UBE2D1 UBIQUITIN_CONJUGAT_2 domain-containing protein in Cavia porcellus [A0A286X7K5]

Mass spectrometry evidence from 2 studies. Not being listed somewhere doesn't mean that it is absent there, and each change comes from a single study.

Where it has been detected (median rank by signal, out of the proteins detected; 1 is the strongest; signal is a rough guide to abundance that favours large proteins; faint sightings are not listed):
choroid; rank 2700 of 6700 (1 study)
retina; rank 2800 of 6600 (1 study)

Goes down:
left ventricle free wall of guinea pig hearts; aortic constriction plus isoproterenol heart failure vs sham control: 1.3x (n=4)